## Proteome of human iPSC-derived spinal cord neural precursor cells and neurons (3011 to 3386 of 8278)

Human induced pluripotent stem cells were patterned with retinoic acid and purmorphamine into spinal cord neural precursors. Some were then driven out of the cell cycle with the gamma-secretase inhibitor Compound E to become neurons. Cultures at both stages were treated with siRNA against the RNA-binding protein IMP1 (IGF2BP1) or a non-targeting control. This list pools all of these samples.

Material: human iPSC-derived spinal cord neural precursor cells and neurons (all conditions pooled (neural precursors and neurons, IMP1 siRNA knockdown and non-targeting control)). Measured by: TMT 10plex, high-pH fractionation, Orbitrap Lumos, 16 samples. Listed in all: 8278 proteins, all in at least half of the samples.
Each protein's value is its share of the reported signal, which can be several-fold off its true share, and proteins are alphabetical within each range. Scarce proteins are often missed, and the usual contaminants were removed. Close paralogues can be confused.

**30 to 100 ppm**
• ABCA2, ATP-binding cassette sub-family A member 2
• ABCB6, ATP-binding cassette sub-family B member 6
• ABCB7, Iron-sulfur clusters transporter ABCB7, mitochondrial
• ABI2, Abl interactor 2
• ABLIM1, Actin-binding LIM protein 1
• ACTL6B, Actin-like protein 6B
• ACVR2A, Activin receptor type-2A
• ACYP1, Acylphosphatase-1
• ADGRL1, Adhesion G protein-coupled receptor L1
• ADO, 2-aminoethanethiol dioxygenase
• AGA, N(4)-(beta-N-acetylglucosaminyl)-L-asparaginase
• AGAP3, Arf-GAP with GTPase, ANK repeat and PH domain-containing protein 3
• AKT3, RAC-gamma serine/threonine-protein kinase
• ALG9, Alpha-1,2-mannosyltransferase ALG9
• ALS2, Alsin
• ANAPC7, Anaphase-promoting complex subunit 7
• ANKIB1, Ankyrin repeat and IBR domain-containing protein 1
• ANXA7, Annexin A7
• ARF6, ADP-ribosylation factor 6
• ARFIP1, Arfaptin-1
• ARHGEF40, Rho guanine nucleotide exchange factor 40
• ARL2, ADP-ribosylation factor-like protein 2
• ARMC1, Armadillo repeat-containing protein 1
• ARMC8, Armadillo repeat-containing protein 8
• ARMC9, LisH domain-containing protein ARMC9
• ARMH3, Armadillo-like helical domain-containing protein 3
• ASAP2, Arf-GAP with SH3 domain, ANK repeat and PH domain-containing protein 2
• ASPSCR1, Tether containing UBX domain for GLUT4
• ASRGL1, Isoaspartyl peptidase/L-asparaginase
• ASTN1, Astrotactin-1
• ATE1, Arginyl-tRNA--protein transferase 1
• ATG3, Ubiquitin-like-conjugating enzyme ATG3
• BABAM1, BRISC and BRCA1-A complex member 1
• BACH2, Transcription regulator protein BACH2
• BCCIP, BRCA2 and CDKN1A-interacting protein
• BCKDHA, 2-oxoisovalerate dehydrogenase subunit alpha, mitochondrial
• BICD2, Protein bicaudal D homolog 2
• BNIP1, Vesicle transport protein SEC20
• BPNT2, Golgi-resident adenosine 3',5'-bisphosphate 3'-phosphatase
• BRSK1, Serine/threonine-protein kinase BRSK1
• BSDC1, BSD domain-containing protein 1
• BUD13, BUD13 homolog
• C1orf198, Uncharacterized protein C1orf198
• C9orf78, Splicing factor C9orf78
• CAMK2G, Calcium/calmodulin-dependent protein kinase type II subunit gamma
• CAMK4, Calcium/calmodulin-dependent protein kinase type IV
• CARHSP1, Calcium-regulated heat-stable protein 1
• CASP3, Caspase-3
• CCNK, Cyclin-K
• CCP110, Centriolar coiled-coil protein of 110 kDa
• CD200, OX-2 membrane glycoprotein
• CD81, CD81 antigen
• CDC16, Cell division cycle protein 16 homolog
• CDK13, Cyclin-dependent kinase 13
• CELSR1, Cadherin EGF LAG seven-pass G-type receptor 1
• CHD6, Chromodomain-helicase-DNA-binding protein 6
• CHLSN, Protein cholesin
• CHMP5, Charged multivesicular body protein 5
• CIZ1, Cip1-interacting zinc finger protein
• CKMT1A, Creatine kinase U-type, mitochondrial
• CLCN3, H(+)/Cl(-) exchange transporter 3
• CLNS1A, Methylosome subunit pICln
• CLPTM1L, Lipid scramblase CLPTM1L
• CNNM2, Metal transporter CNNM2
• CNNM3, Metal transporter CNNM3
• COA7, Cytochrome c oxidase assembly factor 7
• COG3, Conserved oligomeric Golgi complex subunit 3
• COPS7B, COP9 signalosome complex subunit 7b
• COPS8, COP9 signalosome complex subunit 8
• COQ5, 2-methoxy-6-polyprenyl-1,4-benzoquinol methylase, mitochondrial
• CPOX, Oxygen-dependent coproporphyrinogen-III oxidase, mitochondrial
• CPSF4, Cleavage and polyadenylation specificity factor subunit 4
• CPVL, Probable serine carboxypeptidase CPVL
• CRABP2, Cellular retinoic acid-binding protein 2
• CRB2, Protein crumbs homolog 2
• CREBBP, CREB-binding protein
• CTDSPL2, CTD small phosphatase-like protein 2
• CUTA, Protein CutA
• CXXC1, CXXC-type zinc finger protein 1
• CYP20A1, Cytochrome P450 20A1
• DACH1, Dachshund homolog 1
• DCXR, L-xylulose reductase
• DDX47, Probable ATP-dependent RNA helicase DDX47
• DDX52, Probable ATP-dependent RNA helicase DDX52
• DFFA, DNA fragmentation factor subunit alpha
• DGLUCY, D-glutamate cyclase, mitochondrial
• DIPK2A, Divergent protein kinase domain 2A
• DNAJC16, DnaJ homolog subfamily C member 16
• DNAJC2, DnaJ homolog subfamily C member 2
• DNAJC5, DnaJ homolog subfamily C member 5
• DNMT3B, DNA (cytosine-5)-methyltransferase 3B
• DOCK6, Dedicator of cytokinesis protein 6
• DOP1B, Protein DOP1B
• DPP7, Dipeptidyl peptidase 2
• DTD1, D-aminoacyl-tRNA deacylase 1
• DUSP3, Dual specificity protein phosphatase 3
• DUT, Deoxyuridine 5'-triphosphate nucleotidohydrolase, mitochondrial
• EDEM3, ER degradation-enhancing alpha-mannosidase-like protein 3
• EEFSEC, Selenocysteine-specific elongation factor
• ELMO1, Engulfment and cell motility protein 1
• EMC2, ER membrane protein complex subunit 2
• EMC8, ER membrane protein complex subunit 8
• ENDOD1, Endonuclease domain-containing 1 protein
• ENGASE, Cytosolic endo-beta-N-acetylglucosaminidase
• EPN1, Epsin-1
• EPS15, Epidermal growth factor receptor substrate 15
• ERGIC3, Endoplasmic reticulum-Golgi intermediate compartment protein 3
• EXOSC7, Exosome complex component RRP42
• EXT2, Exostosin-2
• FAHD2A, Oxaloacetate tautomerase FAHD2A, mitochondrial
• FAM177A1, Protein FAM177A1
• FAM50A, Protein FAM50A
• FHIP2A, FHF complex subunit HOOK interacting protein 2A
• FIS1, Mitochondrial fission 1 protein
• FRG1, Protein FRG1
• FTH1, Ferritin heavy chain
• GABARAPL2, Gamma-aminobutyric acid receptor-associated protein-like 2
• GABBR1, Gamma-aminobutyric acid type B receptor subunit 1
• GABRA3, Gamma-aminobutyric acid receptor subunit alpha-3
• GALE, UDP-glucose 4-epimerase
• GET4, Golgi to ER traffic protein 4 homolog
• GFM2, Ribosome-releasing factor 2, mitochondrial
• GFRA1, GDNF family receptor alpha-1
• GFUS, GDP-L-fucose synthase
• GGT7, Glutathione hydrolase 7
• GIPC1, PDZ domain-containing protein GIPC1
• GOLPH3, Golgi phosphoprotein 3
• GPD1L, Glycerol-3-phosphate dehydrogenase 1-like protein
• GPX7, Glutathione peroxidase 7
• GRK5, G protein-coupled receptor kinase 5
• GRN, Progranulin
• GSTK1, Glutathione S-transferase kappa 1
• GUK1, Guanylate kinase
• HDHD5, Haloacid dehalogenase-like hydrolase domain-containing 5
• HIBADH, 3-hydroxyisobutyrate dehydrogenase, mitochondrial
• HINT2, Adenosine 5'-monophosphoramidase HINT2
• HLA-A, HLA class I histocompatibility antigen, A alpha chain
• HPF1, Histone PARylation factor 1
• HSD17B11, Estradiol 17-beta-dehydrogenase 11
• HSPBP1, Hsp70-binding protein 1
• HSPG2, Basement membrane-specific heparan sulfate proteoglycan core protein
• IDH3B, Isocitrate dehydrogenase [NAD] subunit beta, mitochondrial
• IKBIP, Inhibitor of nuclear factor kappa-B kinase-interacting protein
• INPP5A, Inositol polyphosphate-5-phosphatase A
• INTS10, Integrator complex subunit 10
• INTS2, Integrator complex subunit 2
• IPO11, Importin-11
• IPO13, Importin-13
• ISLR2, Immunoglobulin superfamily containing leucine-rich repeat protein 2
• ISY1, Pre-mRNA-splicing factor ISY1 homolog
• ITCH, E3 ubiquitin-protein ligase Itchy homolog
• ITFG1, T-cell immunomodulatory protein
• JAM2, Junctional adhesion molecule B
• KAT7, Histone acetyltransferase KAT7
• KCTD12, BTB/POZ domain-containing protein KCTD12
• KIAA0319L, Dyslexia-associated protein KIAA0319-like protein
• KIFAP3, Kinesin-associated protein 3
• KPNA1, Importin subunit alpha-5
• L2HGDH, L-2-hydroxyglutarate dehydrogenase, mitochondrial
• LAMA1, Laminin subunit alpha-1
• LAMA5, Laminin subunit alpha-5
• LAMP2, Lysosome-associated membrane glycoprotein 2
• LCLAT1, Lysocardiolipin acyltransferase 1
• LENG8, Leukocyte receptor cluster member 8
• LEO1, RNA polymerase-associated protein LEO1
• LHX4, LIM/homeobox protein Lhx4
• LRP8, Low-density lipoprotein receptor-related protein 8
• LSM12, Protein LSM12
• LSM7, U6 snRNA-associated Sm-like protein LSm7
• LYPLAL1, Lysophospholipase-like protein 1
• MAGED4, Melanoma-associated antigen D4
• MAIP1, m-AAA protease-interacting protein 1, mitochondrial
• MAN1B1, Endoplasmic reticulum mannosyl-oligosaccharide 1,2-alpha-mannosidase
• MAP4K5, Mitogen-activated protein kinase kinase kinase kinase 5
• MCMBP, Mini-chromosome maintenance complex-binding protein
• MED24, Mediator of RNA polymerase II transcription subunit 24
• MEPCE, 7SK snRNA methylphosphate capping enzyme
• METAP2, Methionine aminopeptidase 2
• METTL13, eEF1A lysine and N-terminal methyltransferase
• MFF, Mitochondrial fission factor
• MIB1, E3 ubiquitin-protein ligase MIB1
• MICALL1, MICAL-like protein 1
• MIF, Macrophage migration inhibitory factor
• MIX23, Protein MIX23
• MOB4, MOB-like protein phocein
• MOCS3, Adenylyltransferase and sulfurtransferase MOCS3
• MOSPD2, Motile sperm domain-containing protein 2
• MPHOSPH10, U3 small nucleolar ribonucleoprotein protein MPP10
• MPHOSPH8, M-phase phosphoprotein 8
• MPI, Mannose-6-phosphate isomerase
• MRPL12, Large ribosomal subunit protein bL12m
• MRPL19, Large ribosomal subunit protein bL19m
• MRPL24, Large ribosomal subunit protein uL24m
• MRPL38, Large ribosomal subunit protein mL38
• MRPL46, Large ribosomal subunit protein mL46
• MRPL47, Large ribosomal subunit protein uL29m
• MRPS18A, Large ribosomal subunit protein mL66
• MRPS34, Small ribosomal subunit protein mS34
• MTMR1, Phosphatidylinositol-3-phosphate phosphatase MTMR1
• MYH14, Myosin-14
• N4BP2, NEDD4-binding protein 2
• NAXD, ATP-dependent (S)-NAD(P)H-hydrate dehydratase
• NCK2, Cytoplasmic protein NCK2
• NDRG3, Protein NDRG3
• NDUFA6, NADH dehydrogenase [ubiquinone] 1 alpha subcomplex subunit 6
• NDUFB10, NADH dehydrogenase [ubiquinone] 1 beta subcomplex subunit 10
• NDUFC2, NADH dehydrogenase [ubiquinone] 1 subunit C2
• NECTIN1, Nectin-1
• NEDD1, Protein NEDD1
• NENF, Neudesin
• NHERF1, Na(+)/H(+) exchange regulatory cofactor NHE-RF1
• NIBAN2, Protein Niban 2
• NIPSNAP3A, Protein NipSnap homolog 3A
• NLGN3, Neuroligin-3
• NOL8, Nucleolar protein 8
• NR2C2, Nuclear receptor subfamily 2 group C member 2
• NRBP1, Nuclear receptor-binding protein
• NTRK2, BDNF/NT-3 growth factors receptor
• NUDT3, Diphosphoinositol polyphosphate phosphohydrolase 1
• OPHN1, Oligophrenin-1
• OSBPL2, Oxysterol-binding protein-related protein 2
• PAK1IP1, p21-activated protein kinase-interacting protein 1
• PALS1, Protein PALS1
• PATL1, Protein PAT1 homolog 1
• PCDH1, Protocadherin-1
• PCDH17, Protocadherin-17
• PCIF1, mRNA (2'-O-methyladenosine-N(6)-)-methyltransferase
• PCLO, Protein piccolo
• PCSK1N, ProSAAS
• PCYOX1L, Prenylcysteine oxidase 1-like
• PDCD4, Programmed cell death protein 4
• PDE12, 2',5'-phosphodiesterase 12
• PDPK1, 3-phosphoinositide-dependent protein kinase 1
• PEF1, Peflin
• PEG10, Retrotransposon-derived protein PEG10
• PELO, Protein pelota homolog
• PEX11B, Peroxisomal membrane protein 11B
• PHC1, Polyhomeotic-like protein 1
• PIP5K1A, Phosphatidylinositol 4-phosphate 5-kinase type-1 alpha
• PLEKHM2, Pleckstrin homology domain-containing family M member 2
• PLOD2, Procollagen-lysine,2-oxoglutarate 5-dioxygenase 2
• PLXNC1, Plexin-C1
• PODXL2, Podocalyxin-like protein 2
• POLR2C, DNA-directed RNA polymerase II subunit RPB3
• POLR2E, DNA-directed RNA polymerases I, II, and III subunit RPABC1
• POLR2G, DNA-directed RNA polymerase II subunit RPB7
• POMK, Protein O-mannose kinase
• PPCS, Phosphopantothenate--cysteine ligase
• PPM1E, Protein phosphatase 1E
• PPP1CB, Serine/threonine-protein phosphatase PP1-beta catalytic subunit
• PPP1R12C, Protein phosphatase 1 regulatory subunit 12C
• PPP3CA, Protein phosphatase 3 catalytic subunit alpha
• PRICKLE2, Prickle-like protein 2
• PRKCB, Protein kinase C beta type
• PRPF39, Pre-mRNA-processing factor 39
• PRPS2, Ribose-phosphate pyrophosphokinase 2
• PTPRK, Receptor-type tyrosine-protein phosphatase kappa
• PWP2, Periodic tryptophan protein 2 homolog
• PXN, Paxillin
• PYM1, Partner of Y14 and mago
• QNG1, Queuosine 5'-phosphate N-glycosylase/hydrolase
• RAB22A, Ras-related protein Rab-22A
• RAB2B, Ras-related protein Rab-2B
• RAF1, RAF proto-oncogene serine/threonine-protein kinase
• RASAL2, Ras GTPase-activating protein nGAP
• RBM34, RNA-binding protein 34
• RCOR1, REST corepressor 1
• RDH14, Retinol dehydrogenase 14
• REEP2, Receptor expression-enhancing protein 2
• REM2, GTP-binding protein REM 2
• RFC2, Replication factor C subunit 2
• RFC3, Replication factor C subunit 3
• RGS12, Regulator of G-protein signaling 12
• RINT1, RAD50-interacting protein 1
• RNGTT, mRNA-capping enzyme
• RPA2, Replication protein A 32 kDa subunit
• RPF2, Ribosome production factor 2 homolog
• RPL37, Large ribosomal subunit protein eL37
• RPL37A, Large ribosomal subunit protein eL43
• RPRD1A, Regulation of nuclear pre-mRNA domain-containing protein 1A
• RPS24, Small ribosomal subunit protein eS24
• RRAS2, Ras-related protein R-Ras2
• RSBN1L, Lysine-specific demethylase RSBN1L
• RSPRY1, RING finger and SPRY domain-containing protein 1
• RTF2, Replication termination factor 2
• RUFY2, RUN and FYVE domain-containing protein 2
• S100A11, Protein S100-A11
• SERPINB6, Serpin B6
• SETX, Probable helicase senataxin
• SH3GLB1, Endophilin-B1
• SIAE, Sialate O-acetylesterase
• SLAIN2, SLAIN motif-containing protein 2
• SLC12A7, Solute carrier family 12 member 7
• SLC25A10, Mitochondrial dicarboxylate carrier
• SLC25A25, Mitochondrial adenyl nucleotide antiporter SLC25A25
• SLC27A1, Long-chain fatty acid transport protein 1
• SLC30A9, Proton-coupled zinc antiporter SLC30A9, mitochondrial
• SLC38A10, Solute carrier family 38 member 10
• SLC4A8, Electroneutral sodium bicarbonate exchanger 1
• SMAP2, Stromal membrane-associated protein 2
• SMG8, Nonsense-mediated mRNA decay factor SMG8
• SNAP29, Synaptosomal-associated protein 29
• SNF8, Vacuolar-sorting protein SNF8
• SNRPC, U1 small nuclear ribonucleoprotein C
• SNX17, Sorting nexin-17
• SNX5, Sorting nexin-5
• SNX9, Sorting nexin-9
• SOS1, Son of sevenless homolog 1
• SPG11, Spatacsin
• SPTLC1, Serine palmitoyltransferase 1
• SQLE, Squalene monooxygenase
• SRGAP1, SLIT-ROBO Rho GTPase-activating protein 1
• SRPK1, SRSF protein kinase 1
• SRR, Serine racemase
• STAM2, Signal transducing adapter molecule 2
• STAMBP, STAM-binding protein
• STX16, Syntaxin-16
• STX2, Syntaxin-2
• SWAP70, Switch-associated protein 70
• SYP, Synaptophysin
• TAB1, TGF-beta-activated kinase 1 and MAP3K7-binding protein 1
• TAF15, TATA-binding protein-associated factor 2N
• TAF4, Transcription initiation factor TFIID subunit 4
• TAF5, Transcription initiation factor TFIID subunit 5
• TAX1BP1, Tax1-binding protein 1
• TGFBR1, TGF-beta receptor type-1
• THOC7, THO complex subunit 7
• TIMM13, Mitochondrial import inner membrane translocase subunit Tim13
• TJP2, Tight junction protein 2
• TMED5, Transmembrane emp24 domain-containing protein 5
• TMEM132A, Transmembrane protein 132A
• TMEM214, Transmembrane protein 214
• TMEM97, Sigma intracellular receptor 2
• TMSB4X, Thymosin beta-4
• TMTC2, Protein O-mannosyl-transferase TMTC2
• TMX4, Thioredoxin-related transmembrane protein 4
• TPM1, Tropomyosin alpha-1 chain
• TRA2A, Transformer-2 protein homolog alpha
• TRAPPC4, Trafficking protein particle complex subunit 4
• TRIM3, Tripartite motif-containing protein 3
• TRIM46, Tripartite motif-containing protein 46
• TRMT5, tRNA (guanine(37)-N(1))-methyltransferase
• TSC22D1, TSC22 domain family protein 1
• TTC5, Tetratricopeptide repeat protein 5
• TXNDC9, Thioredoxin domain-containing protein 9
• UBAC2, Ubiquitin-associated domain-containing protein 2
• UBE2V2, Ubiquitin-conjugating enzyme E2 variant 2
• UBL5, Ubiquitin-like protein 5
• UBR2, E3 ubiquitin-protein ligase UBR2
• UBR7, Putative E3 ubiquitin-protein ligase UBR7
• UFC1, Ubiquitin-fold modifier-conjugating enzyme 1
• UPF3B, Regulator of nonsense transcripts 3B
• USP19, Ubiquitin carboxyl-terminal hydrolase 19
• VGF, Neurosecretory protein VGF
• VIPAS39, Spermatogenesis-defective protein 39 homolog
• VKORC1L1, Vitamin K epoxide reductase complex subunit 1-like protein 1
• VMA21, Vacuolar ATPase assembly integral membrane protein VMA21
• VPS16, Vacuolar protein sorting-associated protein 16 homolog
• VPS25, Vacuolar protein-sorting-associated protein 25
• VPS28, Vacuolar protein sorting-associated protein 28 homolog
• VPS39, Vam6/Vps39-like protein
• VPS52, Vacuolar protein sorting-associated protein 52 homolog
• VSX2, Visual system homeobox 2
• WDR26, WD repeat-containing protein 26
• WIPF2, WAS/WASL-interacting protein family member 2
• WNT7A, Protein Wnt-7a
• XXYLT1, Xyloside xylosyltransferase 1
• YTHDC2, 3'-5' RNA helicase YTHDC2
• YTHDF3, YTH domain-containing family protein 3
• ZC3HAV1, Zinc finger CCCH-type antiviral protein 1
• ZKSCAN1, Zinc finger protein with KRAB and SCAN domains 1
• ZNF22, Zinc finger protein 22
• ZNF346, Zinc finger protein 346
• ZNF428, Zinc finger protein 428
• ZNF445, Zinc finger protein 445
• ZNF768, Zinc finger protein 768